**Hordeum vulgare A0A287RL17, Uncharacterized protein**

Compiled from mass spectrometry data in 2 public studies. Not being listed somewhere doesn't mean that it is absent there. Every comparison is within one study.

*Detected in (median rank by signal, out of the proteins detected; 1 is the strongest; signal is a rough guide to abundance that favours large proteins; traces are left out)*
root	#480 of 1900 (1 study)
shoot	#470 of 1800 (1 study)
root tip	#1200 of 3900 (1 study)